**Leucylalanine**

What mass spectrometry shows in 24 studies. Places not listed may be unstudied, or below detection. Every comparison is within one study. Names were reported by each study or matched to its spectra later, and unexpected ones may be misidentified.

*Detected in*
- blood plasma (Homo sapiens)	4 studies
- blood serum (Homo sapiens)	3 studies
- cecal contents (Mus musculus)	3 studies
- feces (Homo sapiens)	2 studies
- heart (Mus musculus)	2 studies
- colon contents (Mus musculus)	2 studies
- skeletal muscle (Bos taurus)	1 study
- blood serum (Homo sapiens with Plasmodium falciparum)	1 study
- liver (Homo sapiens)	1 study
- fallopian tube epithelial cells (Homo sapiens)	1 study
- ovarian cancer cells (Homo sapiens)	1 study
- red blood cells (Homo sapiens)	1 study
- U2OS cells (Homo sapiens)	1 study
- cecal contents (Mus musculus with Clostridioides difficile)	1 study
- feces (Mus musculus)	1 study
- cecum (Mus musculus with Escherichia coli)	1 study
- cecum (Mus musculus)	1 study
- stomach contents (Mus musculus)	1 study
- kidney (Mus musculus)	1 study
- liver (Mus musculus)	1 study
- spleen (Mus musculus)	1 study
- CD8+ T cells (Mus musculus)	1 study
- rumen fluid (Ovis aries)	1 study
- right ventricle (Rattus norvegicus)	1 study
- feces (microbial community with Homo sapiens)	1 study

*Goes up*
- stool of people with primary Clostridioides difficile infection; week 4 vs week 1 after diagnosis: 2.2-fold (n=36)
- kidney of adult mice; cecal ligation and puncture sepsis (24 h) vs sham, both given 12C-serine: 2.1-fold (n=4)

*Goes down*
- luminal contents of the cecum of C57BL/6 mice; amoxicillin vs vehicle: 17-fold (n=6)
- luminal contents of the colon of C57BL/6 mice; amoxicillin vs vehicle: 3.5-fold (n=5)